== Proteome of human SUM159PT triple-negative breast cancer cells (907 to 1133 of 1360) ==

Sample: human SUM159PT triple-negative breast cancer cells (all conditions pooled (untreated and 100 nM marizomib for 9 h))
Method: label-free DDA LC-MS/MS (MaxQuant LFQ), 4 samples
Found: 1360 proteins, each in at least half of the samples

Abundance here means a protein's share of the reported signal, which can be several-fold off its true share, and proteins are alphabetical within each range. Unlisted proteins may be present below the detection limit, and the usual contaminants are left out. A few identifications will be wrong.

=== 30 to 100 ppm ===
symbol,accession,protein_name
ABCF1,Q8NE71,ATP-binding cassette sub-family F member 1
ACOT13,Q9NPJ3,Acyl-coenzyme A thioesterase 13
AKAP1,Q92667,"A-kinase anchor protein 1, mitochondrial"
ALDH3A2,P51648,Aldehyde dehydrogenase family 3 member A2
ALDH7A1,P49419,Alpha-aminoadipic semialdehyde dehydrogenase
ANLN,Q9NQW6,Anillin
ANP32B,Q92688,Acidic leucine-rich nuclear phosphoprotein 32 family member B
ANXA11,P50995,Annexin A11
AP2B1,P63010,AP-2 complex subunit beta
ARCN1,P48444,Coatomer subunit delta
ARPC3,O15145,Actin-related protein 2/3 complex subunit 3
ATP6V1A,P38606,V-type proton ATPase catalytic subunit A
ATP6V1B2,P21281,"V-type proton ATPase subunit B, brain isoform"
ATXN2,Q99700,Ataxin-2
AUP1,Q9Y679,Lipid droplet-regulating VLDL assembly factor AUP1
BCCIP,Q9P287,BRCA2 and CDKN1A-interacting protein
BLVRB,P30043,Flavin reductase (NADPH)
CCDC124,Q96CT7,Coiled-coil domain-containing protein 124
CCDC50,Q8IVM0,Coiled-coil domain-containing protein 50
CCDC86,Q9H6F5,Coiled-coil domain-containing protein 86
CD109,Q6YHK3,CD109 antigen
CFL2,Q9Y281,Cofilin-2
CHCHD4,Q8N4Q1,Mitochondrial intermembrane space import and assembly protein 40
CHMP4A,Q9BY43,Charged multivesicular body protein 4a
CHMP4B,Q9H444,Charged multivesicular body protein 4b
CISD1,Q9NZ45,CDGSH iron-sulfur domain-containing protein 1
CLINT1,Q14677,Clathrin interactor 1
CNDP2,Q96KP4,Cytosolic non-specific dipeptidase
COMT,P21964,Catechol O-methyltransferase
COPB2,P35606,Coatomer subunit beta'
COPZ1,P61923,Coatomer subunit zeta-1
COX6C,P09669,Cytochrome c oxidase subunit 6C
CPNE3,O75131,Copine-3
CPSF6,Q16630,Cleavage and polyadenylation specificity factor subunit 6
CYRIB,Q9NUQ9,CYFIP-related Rac1 interactor B
DAD1,P61803,Dolichyl-diphosphooligosaccharide--protein glycosyltransferase subunit DAD1
DARS1,P14868,"Aspartate--tRNA ligase, cytoplasmic"
DAZAP1,Q96EP5,DAZ-associated protein 1
DDX39A,O00148,ATP-dependent RNA helicase DDX39A
DDX54,Q8TDD1,ATP-dependent RNA helicase DDX54
DIABLO,Q9NR28,Diablo IAP-binding mitochondrial protein
DNAJA2,O60884,DnaJ homolog subfamily A member 2
DNMT1,P26358,DNA (cytosine-5)-methyltransferase 1
DPM1,O60762,Dolichol-phosphate mannosyltransferase subunit 1
EDF1,O60869,Endothelial differentiation-related factor 1
EFHD2,Q96C19,EF-hand domain-containing protein D2
EIF1AX/EIF1AY,P47813,"Eukaryotic translation initiation factor 1A, X-chromosomal"
EIF2A,Q9BY44,Eukaryotic translation initiation factor 2A
EIF3D,O15371,Eukaryotic translation initiation factor 3 subunit D
EIF3E,P60228,Eukaryotic translation initiation factor 3 subunit E
EIF3H,O15372,Eukaryotic translation initiation factor 3 subunit H
EIF3I,Q13347,Eukaryotic translation initiation factor 3 subunit I
EIF3J,O75822,Eukaryotic translation initiation factor 3 subunit J
EIF3L,Q9Y262,Eukaryotic translation initiation factor 3 subunit L
EIF3M,Q7L2H7,Eukaryotic translation initiation factor 3 subunit M
EIF4G2,P78344,Eukaryotic translation initiation factor 4 gamma 2
ERMP1,Q7Z2K6,Endoplasmic reticulum metallopeptidase 1
ERO1A,Q96HE7,ERO1-like protein alpha
ESD,P10768,S-formylglutathione hydrolase
ETF1,P62495,Eukaryotic peptide chain release factor subunit 1
FABP5,Q01469,Fatty acid-binding protein 5
FAHD1,Q6P587,"Oxaloacetate tautomerase FAHD1, mitochondrial"
FAM50A/FAM50B,Q14320,Protein FAM50A
FLOT1,O75955,Flotillin-1
FXR1,P51114,RNA-binding protein FXR1
GADD45GIP1,Q8TAE8,Large ribosomal subunit protein mL64
GALNT2,Q10471,Polypeptide N-acetylgalactosaminyltransferase 2
GATD3,P0DPI2,"Glutamine amidotransferase-like class 1 domain-containing protein 3, mitochondrial"
GBE1,Q04446,"1,4-alpha-glucan-branching enzyme"
GCSH,P23434,"Glycine cleavage system H protein, mitochondrial"
GDA,Q9Y2T3,Guanine deaminase
GDI1,P31150,Rab GDP dissociation inhibitor alpha
GLRX3,O76003,Glutaredoxin-3
GOLGB1,Q14789,Golgin subfamily B member 1
GOLIM4,O00461,Golgi integral membrane protein 4
GORASP2,Q9H8Y8,Golgi reassembly-stacking protein 2
GSR,P00390,"Glutathione reductase, mitochondrial"
HARS1,P12081,"Histidine--tRNA ligase, cytoplasmic"
HCFC1,P51610,Host cell factor 1
HEXB,P07686,Beta-hexosaminidase subunit beta
HLA-C,P10321,"HLA class I histocompatibility antigen, C alpha chain"
HMGCS1,Q01581,"Hydroxymethylglutaryl-CoA synthase, cytoplasmic"
IARS1,P41252,"Isoleucine--tRNA ligase, cytoplasmic"
IDH2,P48735,"Isocitrate dehydrogenase [NADP], mitochondrial"
IDH3G,P51553,"Isocitrate dehydrogenase [NAD] subunit gamma, mitochondrial"
IK,Q13123,Protein Red
IPO7,O95373,Importin-7
IRX2,Q9BZI1,Iroquois-class homeodomain protein IRX-2
ITGB3,P05106,Integrin beta-3
JUN,P05412,Transcription factor Jun
LGALS3,P17931,Galectin-3
LPP,Q93052,Lipoma-preferred partner
LPXN,O60711,Leupaxin
LRRC47,Q8N1G4,Leucine-rich repeat-containing protein 47
LSM2,Q9Y333,U6 snRNA-associated Sm-like protein LSm2
LUC7L3,O95232,Luc7-like protein 3
MAPRE2,Q15555,Microtubule-associated protein RP/EB family member 2
MARS1,P56192,"Methionine--tRNA ligase, cytoplasmic"
MCM4,P33991,DNA replication licensing factor MCM4
MCM7,P33993,DNA replication licensing factor MCM7
MESD,Q14696,LRP chaperone MESD
METAP2,P50579,Methionine aminopeptidase 2
MIX23,Q4VC31,Protein MIX23
MLEC,Q14165,Malectin
MRPL13,Q9BYD1,Large ribosomal subunit protein uL13m
MRPL2,Q5T653,Large ribosomal subunit protein uL2m
MRPL4,Q9BYD3,Large ribosomal subunit protein uL4m
MRPL49,Q13405,Large ribosomal subunit protein mL49
MRPS22,P82650,Small ribosomal subunit protein mS22
MRPS31,Q92665,Small ribosomal subunit protein mS31
MRPS7,Q9Y2R9,Small ribosomal subunit protein uS7m
MRRF,Q96E11,"Ribosome-recycling factor, mitochondrial"
MTCH2,Q9Y6C9,Mitochondrial carrier homolog 2
MYBBP1A,Q9BQG0,Myb-binding protein 1A
MYDGF,Q969H8,Myeloid-derived growth factor
NDUFB4,O95168,NADH dehydrogenase [ubiquinone] 1 beta subcomplex subunit 4
NDUFB6,O95139,NADH dehydrogenase [ubiquinone] 1 beta subcomplex subunit 6
NDUFV2,P19404,"NADH dehydrogenase [ubiquinone] flavoprotein 2, mitochondrial"
NFS1,Q9Y697,Cysteine desulfurase
NHERF1,O14745,Na(+)/H(+) exchange regulatory cofactor NHE-RF1
NHP2,Q9NX24,H/ACA ribonucleoprotein complex subunit 2
NOP53,Q9NZM5,Ribosome biogenesis protein NOP53
NOSIP,Q9Y314,Nitric oxide synthase-interacting protein
NPC2,P61916,NPC intracellular cholesterol transporter 2
NSA2,O95478,Ribosome biogenesis protein NSA2 homolog
NSF,P46459,Vesicle-fusing ATPase
NUDC,Q9Y266,Nuclear migration protein nudC
NUDT21,O43809,Cleavage and polyadenylation specificity factor subunit 5
NUP214,P35658,Nuclear pore complex protein Nup214
NUP54,Q7Z3B4,Nucleoporin p54
OLA1,Q9NTK5,Obg-like ATPase 1
OPA1,O60313,"Dynamin-like GTPase OPA1, mitochondrial"
PAFAH1B2,P68402,Platelet-activating factor acetylhydrolase IB subunit alpha2
PAK2,Q13177,Serine/threonine-protein kinase PAK 2
PALLD,Q8WX93,Palladin
PAWR,Q96IZ0,PRKC apoptosis WT1 regulator protein
PCYOX1,Q9UHG3,Prenylcysteine oxidase 1
PES1,O00541,Pescadillo homolog
PITPNB,P48739,Phosphatidylinositol transfer protein beta isoform
PLOD3,O60568,Multifunctional procollagen lysine hydroxylase and glycosyltransferase LH3
PML,P29590,Protein PML
PMPCB,O75439,Mitochondrial-processing peptidase subunit beta
POLR1C,O15160,DNA-directed RNA polymerases I and III subunit RPAC1
PPA2,Q9H2U2,"Inorganic pyrophosphatase 2, mitochondrial"
PPP1R12A,O14974,Protein phosphatase 1 regulatory subunit 12A
PPP1R18,Q6NYC8,Phostensin
PPP5C,P53041,Serine/threonine-protein phosphatase 5
PQBP1,O60828,Polyglutamine-binding protein 1
PRNP,P04156,Major prion protein
PRPF31,Q8WWY3,U4/U6 small nuclear ribonucleoprotein Prp31
PRRC2C,Q9Y520,Protein PRRC2C
PSMA1,P25786,Proteasome subunit alpha type-1
PSMB5,P28074,Proteasome subunit beta type-5
PSMB7,Q99436,Proteasome subunit beta type-7
PSMD2,Q13200,26S proteasome non-ATPase regulatory subunit 2
PSMD6,Q15008,26S proteasome non-ATPase regulatory subunit 6
PYCR1,P32322,"Pyrroline-5-carboxylate reductase 1, mitochondrial"
PYCR2,Q96C36,Pyrroline-5-carboxylate reductase 2
QKI,Q96PU8,KH domain-containing RNA-binding protein QKI
RAB18,Q9NP72,Ras-related protein Rab-18
RAC2,P15153,Ras-related C3 botulinum toxin substrate 2
RAD21,O60216,Double-strand-break repair protein rad21 homolog
RANBP2,P49792,E3 SUMO-protein ligase RanBP2
RBM17,Q96I25,Splicing factor 45
RER1,O15258,Protein RER1
RMDN3,Q96TC7,Regulator of microtubule dynamics protein 3
RPRD1B,Q9NQG5,Regulation of nuclear pre-mRNA domain-containing protein 1B
RPS11,P62280,Small ribosomal subunit protein uS17
RPS29,P62273,Small ribosomal subunit protein uS14
RRP1,P56182,Ribosomal RNA processing protein 1 homolog A
RRP9,O43818,U3 small nucleolar RNA-interacting protein 2
S100A4,P26447,Protein S100-A4
SCP2,P22307,Sterol carrier protein 2
SDF2L1,Q9HCN8,Stromal cell-derived factor 2-like protein 1
SDF4,Q9BRK5,45 kDa calcium-binding protein
SEC63,Q9UGP8,Translocation protein SEC63 homolog
SF3A2,Q15428,Splicing factor 3A subunit 2
SF3B4,Q15427,Splicing factor 3B subunit 4
SF3B6,Q9Y3B4,Splicing factor 3B subunit 6
SH3BGRL,O75368,Adapter SH3BGRL
SH3GL1,Q99961,Endophilin-A2
SLIRP,Q9GZT3,"SRA stem-loop-interacting RNA-binding protein, mitochondrial"
SLTM,Q9NWH9,SAFB-like transcription modulator
SMARCC1,Q92922,SWI/SNF complex subunit SMARCC1
SMC1A,Q14683,Structural maintenance of chromosomes protein 1A
SMU1,Q2TAY7,WD40 repeat-containing protein SMU1
SNRPB2,P08579,U2 small nuclear ribonucleoprotein B''
SNRPG/SNRPGP15,P62308,Small nuclear ribonucleoprotein G
SNX1,Q13596,Sorting nexin-1
SNX5,Q9Y5X3,Sorting nexin-5
SPAG9,O60271,C-Jun-amino-terminal kinase-interacting protein 4
SRM,P19623,Spermidine synthase
SRP72,O76094,Signal recognition particle subunit SRP72
STAU1,O95793,Double-stranded RNA-binding protein Staufen homolog 1
SUGT1,Q9Y2Z0,Protein SGT1 homolog
SUN2,Q9UH99,SUN domain-containing protein 2
SVIL,O95425,Supervillin
TALDO1,P37837,Transaldolase
TCOF1,Q13428,Treacle protein
TFG,Q92734,Protein TFG
THBS1,P07996,Thrombospondin-1
TM9SF4,Q92544,Transmembrane 9 superfamily member 4
TMED2,Q15363,Transmembrane emp24 domain-containing protein 2
TMX2,Q9Y320,Thioredoxin-related transmembrane protein 2
TOMM34,Q15785,Mitochondrial import receptor subunit TOM34
TOP2A,P11388,DNA topoisomerase 2-alpha
TPX2,Q9ULW0,Targeting protein for Xklp2
TRIM25,Q14258,E3 ubiquitin/ISG15 ligase TRIM25
TRIP6,Q15654,Thyroid receptor-interacting protein 6
TSPYL1,Q9H0U9,Testis-specific Y-encoded-like protein 1
TTC1,Q99614,Tetratricopeptide repeat protein 1
TWF1,Q12792,Twinfilin-1
UBXN4,Q92575,UBX domain-containing protein 4
UFM1,P61960,Ubiquitin-fold modifier 1
UPF1,Q92900,Regulator of nonsense transcripts 1
USP5,P45974,Ubiquitin carboxyl-terminal hydrolase 5
UTP18,Q9Y5J1,U3 small nucleolar RNA-associated protein 18 homolog
VARS1,P26640,Valine--tRNA ligase
VPS26A,O75436,Vacuolar protein sorting-associated protein 26A
WDR36,Q8NI36,WD repeat-containing protein 36
WDR46,O15213,WD repeat-containing protein 46
YAP1,P46937,Transcriptional coactivator YAP1
YIF1B,Q5BJH7,Protein YIF1B
YLPM1,P49750,YLP motif-containing protein 1
YTHDF3,Q7Z739,YTH domain-containing family protein 3
YWHAH,Q04917,14-3-3 protein eta
ZNF593,O00488,Zinc finger protein 593